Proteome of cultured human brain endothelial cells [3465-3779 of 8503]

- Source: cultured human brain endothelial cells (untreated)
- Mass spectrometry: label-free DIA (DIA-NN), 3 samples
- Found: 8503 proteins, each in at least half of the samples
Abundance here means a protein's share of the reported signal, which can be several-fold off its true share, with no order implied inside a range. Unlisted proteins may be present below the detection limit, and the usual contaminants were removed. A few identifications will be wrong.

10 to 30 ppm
AATF (Protein AATF); ABCA3 (Phospholipid-transporting ATPase ABCA3); ABHD11 (sn-1-specific diacylglycerol lipase ABHD11); ADAM17 (Disintegrin and metalloproteinase domain-containing protein 17); AFG2A (ATPase family gene 2 protein homolog A); AGPAT2 (1-acyl-sn-glycerol-3-phosphate acyltransferase beta); AK9 (Adenylate kinase 9); AKAP8L (A-kinase anchor protein 8-like); ALAD (Delta-aminolevulinic acid dehydratase); AMFR (E3 ubiquitin-protein ligase AMFR); ANKRD50 (Ankyrin repeat domain-containing protein 50); APOOL (MICOS complex subunit MIC27); ARHGAP24 (Rho GTPase-activating protein 24); ARHGEF12 (Rho guanine nucleotide exchange factor 12); ARHGEF17 (Rho guanine nucleotide exchange factor 17); ARID1A (AT-rich interactive domain-containing protein 1A); ARMC9 (LisH domain-containing protein ARMC9); ASAP2 (Arf-GAP with SH3 domain, ANK repeat and PH domain-containing protein 2); ASH2L (Set1/Ash2 histone methyltransferase complex subunit ASH2); ATG5 (Autophagy protein 5); ATL2 (Atlastin-2); ATP6V1F (V-type proton ATPase subunit F); AUP1 (Lipid droplet-regulating VLDL assembly factor AUP1); B3GAT3 (Galactosylgalactosylxylosylprotein 3-beta-glucuronosyltransferase 3); BACC1 (BPTF-associated chromatin complex component 1); BIN3 (Bridging integrator 3); BIRC6 (Dual E2 ubiquitin-conjugating enzyme/E3 ubiquitin-protein ligase BIRC6); BNIP1 (Vesicle transport protein SEC20); BROX (BRO1 domain-containing protein BROX).
C1orf52 (UPF0690 protein C1orf52); CACNA2D1 (Voltage-dependent calcium channel subunit alpha-2/delta-1); CARD8 (Caspase recruitment domain-containing protein 8); CBLB (E3 ubiquitin-protein ligase CBL-B); CC2D1A (Coiled-coil and C2 domain-containing protein 1A); CCDC134 (Coiled-coil domain-containing protein 134); CCDC9 (Coiled-coil domain-containing protein 9); CENPV (Centromere protein V); CERT1 (Ceramide transfer protein); CGGBP1 (CGG triplet repeat-binding protein 1); CHAMP1 (Chromosome alignment-maintaining phosphoprotein 1); CHD2 (Chromodomain-helicase-DNA-binding protein 2); CHD3 (Chromodomain-helicase-DNA-binding protein 3); CHURC1 (Protein Churchill); CLASP1 (CLIP-associating protein 1); CLASP2 (CLIP-associating protein 2); CLCC1 (Chloride channel CLIC-like protein 1); CLN6 (Ceroid-lipofuscinosis neuronal protein 6); CLPTM1L (Lipid scramblase CLPTM1L); CNOT10 (CCR4-NOT transcription complex subunit 10); COG1 (Conserved oligomeric Golgi complex subunit 1); COG2 (Conserved oligomeric Golgi complex subunit 2); COL13A1 (Collagen alpha-1(XIII) chain); COMMD5 (COMM domain-containing protein 5); COPG2 (Coatomer subunit gamma-2); COX20 (Cytochrome c oxidase assembly protein COX20, mitochondrial); CPSF4 (Cleavage and polyadenylation specificity factor subunit 4); CRBN (Protein cereblon); CRYZL1 (Quinone oxidoreductase-like protein 1).
CTHRC1 (Collagen triple helix repeat-containing protein 1); CTR9 (RNA polymerase-associated protein CTR9 homolog); CUL4A (Cullin-4A); CUTC (Copper homeostasis protein cutC homolog); DCXR (L-xylulose reductase); DECR2 (Peroxisomal 2,4-dienoyl-CoA reductase [(3E)-enoyl-CoA-producing]); DEGS1 (Sphingolipid delta(4)-desaturase DES1); DHX36 (ATP-dependent DNA/RNA helicase DHX36); DHX38 (Pre-mRNA-splicing factor ATP-dependent RNA helicase PRP16); DOCK10 (Dedicator of cytokinesis protein 10); DPP4 (Dipeptidyl peptidase 4); EDIL3 (EGF-like repeat and discoidin I-like domain-containing protein 3); EEFSEC (Selenocysteine-specific elongation factor); EIF1 (Eukaryotic translation initiation factor 1); EIF4EBP1 (Eukaryotic translation initiation factor 4E-binding protein 1); ELOVL1 (Very long chain fatty acid elongase 1); EMC10 (ER membrane protein complex subunit 10); EML1 (Echinoderm microtubule-associated protein-like 1); EPHB2 (Ephrin type-B receptor 2); ERCC2 (General transcription and DNA repair factor IIH helicase subunit XPD); ERCC4 (DNA repair endonuclease XPF); ERGIC2 (Endoplasmic reticulum-Golgi intermediate compartment protein 2); ERGIC3 (Endoplasmic reticulum-Golgi intermediate compartment protein 3); EXOSC9 (Exosome complex component RRP45); FADD (FAS-associated death domain protein); FAM114A2 (Protein FAM114A2); FBXO22 (F-box only protein 22); FILIP1L (Filamin A-interacting protein 1-like); FKBP15 (FK506-binding protein 15).
FLRT2 (Leucine-rich repeat transmembrane protein FLRT2); FLT1 (Vascular endothelial growth factor receptor 1); FMR1 (Fragile X messenger ribonucleoprotein 1); FRG1 (Protein FRG1); FUT11 (GDP-fucose protein O-fucosyltransferase 4); FXN (Frataxin, mitochondrial); GABPA (GA-binding protein alpha chain); GADD45GIP1 (Large ribosomal subunit protein mL64); GBP1 (Guanylate-binding protein 1); GID8 (Glucose-induced degradation protein 8 homolog); GLA (Alpha-galactosidase A); GOLM1 (Golgi membrane protein 1); GPD1L (Glycerol-3-phosphate dehydrogenase 1-like protein); GPHN (Gephyrin); GPKOW (G-patch domain and KOW motifs-containing protein); GPN1 (GPN-loop GTPase 1); GPRC5A (Retinoic acid-induced protein 3); GTF2A1 (Transcription initiation factor IIA subunit 1); GTF3C1 (General transcription factor 3C polypeptide 1); HAX1 (HCLS1-associated protein X-1); HBS1L (HBS1-like protein); HDAC7 (Histone deacetylase 7); HDDC3 (Guanosine-3',5'-bis(diphosphate) 3'-pyrophosphohydrolase MESH1); HEG1 (Protein HEG homolog 1); HERC1 (Probable E3 ubiquitin-protein ligase HERC1); HSPB8 (Heat shock protein beta-8); IKBKB (Inhibitor of nuclear factor kappa-B kinase subunit beta); IKBKG (NF-kappa-B essential modulator); INPP1 (Inositol polyphosphate 1-phosphatase).
INPP5F (Phosphatidylinositide phosphatase SAC2); INTS13 (Integrator complex subunit 13); IPO8 (Importin-8); ITPRIP (Inositol 1,4,5-trisphosphate receptor-interacting protein); JAGN1 (Protein jagunal homolog 1); JCAD (Junctional cadherin 5-associated protein); JMJD6 (Bifunctional arginine demethylase and lysyl-hydroxylase JMJD6); KDM1A (Lysine-specific histone demethylase 1A); KDR (Vascular endothelial growth factor receptor 2); KRAS (GTPase KRas); LAMB2 (Laminin subunit beta-2); LANCL2 (LanC-like protein 2); LARP7 (La-related protein 7); LEMD3 (Inner nuclear membrane protein Man1); LIG1 (DNA ligase 1); LIN7A/LIN7C (Protein lin-7 homolog A); LOX (Protein-lysine 6-oxidase); LRCH1 (Leucine-rich repeat and calponin homology domain-containing protein 1); LRRC32 (Transforming growth factor beta activator LRRC32); LTBP2 (Latent-transforming growth factor beta-binding protein 2); LYAR (Cell growth-regulating nucleolar protein); MAGED1 (Melanoma-associated antigen D1); MAIP1 (m-AAA protease-interacting protein 1, mitochondrial); MAN2B2 (Epididymis-specific alpha-mannosidase); MANSC1 (MANSC domain-containing protein 1); MAOA (Amine oxidase [flavin-containing] A); MAP2K4 (Dual specificity mitogen-activated protein kinase kinase 4); MAP4K5 (Mitogen-activated protein kinase kinase kinase kinase 5); MAPK8 (Mitogen-activated protein kinase 8).
MBD2 (Methyl-CpG-binding domain protein 2); MCCC2 (Methylcrotonoyl-CoA carboxylase beta chain, mitochondrial); MFAP1 (Microfibrillar-associated protein 1); MFSD1 (Lysosomal dipeptide transporter MFSD1); MMUT (Methylmalonyl-CoA mutase, mitochondrial); MOB2 (MOB kinase activator 2); MON2 (Protein MON2 homolog); MRM3 (rRNA methyltransferase 3, mitochondrial); MRPL42 (Large ribosomal subunit protein mL42); MRPL49 (Large ribosomal subunit protein mL49); MRPL51 (Large ribosomal subunit protein mL51); MRPL57 (Large ribosomal subunit protein mL63); MRPS31 (Small ribosomal subunit protein mS31); MRPS5 (Small ribosomal subunit protein uS5m); MSI2 (RNA-binding protein Musashi homolog 2); MT-ND4 (NADH-ubiquinone oxidoreductase chain 4); MT-ND5 (NADH-ubiquinone oxidoreductase chain 5); MTMR9 (Myotubularin-related protein 9); MVB12A (Multivesicular body subunit 12A); MYO1F/MYO1E (Unconventional myosin-If); NAA20 (N-alpha-acetyltransferase 20); NAT14 (Probable N-acetyltransferase 14); NCDN (Neurochondrin); NCOA6 (Nuclear receptor coactivator 6); NDC1 (Nucleoporin NDC1); NDUFAF3 (NADH dehydrogenase [ubiquinone] 1 alpha subcomplex assembly factor 3); NECAP1 (Adaptin ear-binding coat-associated protein 1); NEGR1 (Neuronal growth regulator 1); NELFA (Negative elongation factor A).
NFYB (Nuclear transcription factor Y subunit beta); NME3 (Nucleoside diphosphate kinase 3); NME7 (Nucleoside diphosphate kinase homolog 7); NOMO2 (BOS complex subunit NOMO2); NUDT19 (Acyl-coenzyme A diphosphatase NUDT19); NUDT4B/NUDT11/NUDT4 (Diphosphoinositol polyphosphate phosphohydrolase NUDT4B); NXT2/NXT1 (NTF2-related export protein 2); OTUD6B (Deubiquitinase OTUD6B); P2RX4 (P2X purinoceptor 4); PALS2 (Protein PALS2); PCDH12 (Protocadherin-12); PDHX (Pyruvate dehydrogenase protein X component, mitochondrial); PEAR1 (Platelet endothelial aggregation receptor 1); PEDS1 (Plasmanylethanolamine desaturase 1); PELO (Protein pelota homolog); PHF6 (PHD finger protein 6); PHLDB1 (Pleckstrin homology-like domain family B member 1); PI4K2A (Phosphatidylinositol 4-kinase type 2-alpha); PIEZO1 (Piezo-type mechanosensitive ion channel component 1); PLAUR (Urokinase plasminogen activator surface receptor); PLD1 (Phospholipase D1); PLEKHF2 (Pleckstrin homology domain-containing family F member 2); PNO1 (RNA-binding protein PNO1); POGLUT2 (Protein O-glucosyltransferase 2); POLD1 (DNA polymerase delta catalytic subunit); POLD2 (DNA polymerase delta subunit 2); POLR2G (DNA-directed RNA polymerase II subunit RPB7); POLR2H (DNA-directed RNA polymerases I, II, and III subunit RPABC3); POLR3E (DNA-directed RNA polymerase III subunit RPC5).
PPAN (Suppressor of SWI4 1 homolog); PPHLN1 (Periphilin-1); PPIG (Peptidyl-prolyl cis-trans isomerase G); PPIL3 (Peptidyl-prolyl cis-trans isomerase-like 3); PPIL4 (Peptidyl-prolyl cis-trans isomerase-like 4); PPM1A (Protein phosphatase 1A); PPP1R10 (Serine/threonine-protein phosphatase 1 regulatory subunit 10); PPP4R2 (Serine/threonine-protein phosphatase 4 regulatory subunit 2); PRKAA2/PRKAA1 (5'-AMP-activated protein kinase catalytic subunit alpha-2); PRKAG1 (5'-AMP-activated protein kinase subunit gamma-1); PRKCH (Protein kinase C eta type); PRPF38B (Pre-mRNA-splicing factor 38B); PRPSAP1 (Phosphoribosyl pyrophosphate synthase-associated protein 1); PTBP3 (Polypyrimidine tract-binding protein 3); PTK7 (Inactive tyrosine-protein kinase 7); PXMP2 (Peroxisomal membrane protein 2); PYCR3 (Pyrroline-5-carboxylate reductase 3); QSOX1 (Sulfhydryl oxidase 1); QTRT2 (Queuine tRNA-ribosyltransferase accessory subunit 2); RAB11FIP5 (Rab11 family-interacting protein 5); RAB29 (Ras-related protein Rab-7L1); RAB34 (Ras-related protein Rab-34); RAB9A (Ras-related protein Rab-9A); RABEP2 (Rab GTPase-binding effector protein 2); RBM12B (RNA-binding protein 12B); RBM27 (RNA-binding protein 27); RBM28 (RNA-binding protein 28); RHOT1 (Mitochondrial Rho GTPase 1); RMDN1 (Regulator of microtubule dynamics protein 1).
RNF168 (E3 ubiquitin-protein ligase RNF168); RNF2 (E3 ubiquitin-protein ligase RING2); RPAP3 (RNA polymerase II-associated protein 3); RPIA (Ribose-5-phosphate isomerase); RPRD1A (Regulation of nuclear pre-mRNA domain-containing protein 1A); RPRD1B (Regulation of nuclear pre-mRNA domain-containing protein 1B); RTF2 (Replication termination factor 2); RWDD4 (RWD domain-containing protein 4); SCYL2 (SCY1-like protein 2); SEC14L2 (SEC14-like protein 2); SEC23B (Protein transport protein Sec23B); SEH1L (Nucleoporin SEH1); SEL1L (Protein sel-1 homolog 1); SEMA6B (Semaphorin-6B); SETD7 (Histone-lysine N-methyltransferase SETD7); SHFL (Shiftless antiviral inhibitor of ribosomal frameshifting protein); SHMT1 (Serine hydroxymethyltransferase, cytosolic); SHPK (Sedoheptulokinase); SIPA1L3 (Signal-induced proliferation-associated 1-like protein 3); SLC12A2 (Solute carrier family 12 member 2); SLC31A1 (High affinity copper uptake protein 1); SLC35F6 (Solute carrier family 35 member F6); SLC37A3 (Sugar phosphate exchanger 3); SLC4A1AP (Kanadaptin); SMAD4 (Mothers against decapentaplegic homolog 4); SMARCE1 (SWI/SNF-related matrix-associated actin-dependent regulator of chromatin subfamily E member 1); SMCHD1 (Structural maintenance of chromosomes flexible hinge domain-containing protein 1); SMIM20 (Small integral membrane protein 20); SPG11 (Spatacsin).
SPOCK1 (Testican-1); SRPK2 (SRSF protein kinase 2); SRRM1 (Serine/arginine repetitive matrix protein 1); STAG2 (Cohesin subunit SA-2); STRADA (STE20-related kinase adapter protein alpha); STRN3 (Striatin-3); STX6 (Syntaxin-6); STXBP2 (Syntaxin-binding protein 2); SUPT5H (Transcription elongation factor SPT5); TAP1 (Antigen peptide transporter 1); TBCC (Tubulin-specific chaperone C); TBK1 (Serine/threonine-protein kinase TBK1); TBL1XR1 (F-box-like/WD repeat-containing protein TBL1XR1); TBRG4 (FAST kinase domain-containing protein 4); TCAF1 (TRPM8 channel-associated factor 1); TELO2 (Telomere length regulation protein TEL2 homolog); TGFBR2 (TGF-beta receptor type-2); THOC5 (THO complex subunit 5); TIMM8B (Mitochondrial import inner membrane translocase subunit Tim8 B); TLE5 (TLE family member 5); TMEM106B (Transmembrane protein 106B); TMEM65 (Transmembrane protein 65); TMT1A (Thiol S-methyltransferase TMT1A); TNFAIP2 (Tumor necrosis factor alpha-induced protein 2); TNFSF4 (Tumor necrosis factor ligand superfamily member 4); TNS3 (Tensin-3); TOE1 (Target of EGR1 protein 1); TOP2A (DNA topoisomerase 2-alpha); TP53I11 (Tumor protein p53-inducible protein 11).
TPRG1L (Tumor protein p63-regulated gene 1-like protein); TRADD (Tumor necrosis factor receptor type 1-associated DEATH domain protein); TRAPPC4 (Trafficking protein particle complex subunit 4); TSPAN9 (Tetraspanin-9); TTC38 (Tetratricopeptide repeat protein 38); TTI1 (TELO2-interacting protein 1 homolog); UBE3A (Ubiquitin-protein ligase E3A); UBE4B (Ubiquitin conjugation factor E4 B); UBQLN4 (Ubiquilin-4); USP24 (Ubiquitin carboxyl-terminal hydrolase 24); UTP18 (U3 small nucleolar RNA-associated protein 18 homolog); VPS36 (Vacuolar protein-sorting-associated protein 36); VWA5A (von Willebrand factor A domain-containing protein 5A); WDR44 (WD repeat-containing protein 44); WDR48 (WD repeat-containing protein 48); WDR70 (WD repeat-containing protein 70); XPO4 (Exportin-4); YEATS2 (YEATS domain-containing protein 2); YIF1A (Protein YIF1A); YIPF3 (Protein YIPF3); YTHDC1 (YTH domain-containing protein 1); YTHDF1 (YTH domain-containing family protein 1); ZC3H7B (Zinc finger CCCH domain-containing protein 7B); ZCCHC8 (Zinc finger CCHC domain-containing protein 8); ZNF579 (Zinc finger protein 579).